LOC100522130 (Fumarylacetoacetase-like C-terminal domain-containing protein), Sus scrofa

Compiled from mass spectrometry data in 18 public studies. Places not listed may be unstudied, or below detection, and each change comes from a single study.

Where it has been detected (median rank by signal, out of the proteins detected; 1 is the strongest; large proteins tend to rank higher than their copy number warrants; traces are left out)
oocytes | #69 of 1700 (1 study)
liver | #270 of 5600 (1 study)
kidney | #250 of 3300 (1 study)
sperm | #190 of 1700 (1 study)
pancreas | #450 of 6000 (1 study)
pituitary gland | #530 of 6400 (1 study)
glomerulus | #250 of 1400 (1 study)
fermented sausage (Sus scrofa with Lactococcus lactis) | #310 of 1900 (1 study)
sperm | #300 of 1800 (1 study)
artery | #560 of 2100 (1 study)
duodenum | #780 of 3500 (1 study)
stomach pylorus | #740 of 3000 (1 study)
heart left ventricle | #490 of 1300 (1 study)
lung | #780 of 2400 (1 study)
airway leukocytes | #890 of 2400 (1 study)
lung | #1300 of 4600 (1 study)
breast | #920 of 2200 (1 study)
lung lower lobe | #1200 of 3200 (1 study)
jejunum | #1200 of 3500 (1 study)
lung upper lobe | #1100 of 2900 (1 study)
IPEC-J2 cells (Sus scrofa with Salmonella enterica) | #960 of 2100 (1 study)
IPEC-J2 cells | #960 of 2000 (1 study)
distal colon | #1200 of 3200 (1 study)
endometrium | #1700 of 5100 (1 study)
cecum | #1400 of 3500 (1 study)
proximal colon | #2000 of 3500 (1 study)

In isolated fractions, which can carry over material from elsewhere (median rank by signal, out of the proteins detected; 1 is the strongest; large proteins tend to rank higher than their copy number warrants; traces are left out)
kidney, cytosol | #70 of 1600 (1 study)
liver, cytosol | #200 of 1300 (1 study)
artery, decellularized extracellular matrix | #510 of 2400 (1 study)